Arabidopsis thaliana At3g48980, O-glucosyltransferase rumi-like protein (DUF821)

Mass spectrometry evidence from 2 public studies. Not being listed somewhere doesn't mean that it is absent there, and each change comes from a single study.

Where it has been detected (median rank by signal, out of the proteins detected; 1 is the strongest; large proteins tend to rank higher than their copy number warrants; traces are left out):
- seed: rank 3600 of 7800 (1 study)

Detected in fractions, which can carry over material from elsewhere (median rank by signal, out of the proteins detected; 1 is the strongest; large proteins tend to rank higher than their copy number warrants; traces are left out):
- seed, polysomes: rank 380 of 5300 (1 study)
- seed, monosomes: rank 570 of 6300 (1 study)

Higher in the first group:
- seeds of Arabidopsis thaliana accession Cvi-0 vs seeds of Arabidopsis thaliana accession Col-0 | Cvi-0 vs Col-0, imbibed seeds, monosomal fraction | 6.3-fold (n=3)
- seeds of Arabidopsis thaliana accession Cvi-0 vs seeds of Arabidopsis thaliana accession Col-0 | Cvi-0 vs Col-0, imbibed seeds, polysomal fraction | 4.7-fold (n=3)

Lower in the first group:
- seeds of Arabidopsis thaliana accession Col-0 | imbibed (48 h) vs after-ripened seeds, monosomal fraction | 28-fold (n=3)
- seeds of Arabidopsis thaliana accession Col-0 | imbibed (48 h) vs freshly harvested seeds, polysomal fraction | 19-fold (n=3)
- seeds of Arabidopsis thaliana accession Cvi-0 | imbibed (48 h) vs after-ripened seeds, monosomal fraction | 5-fold (n=3)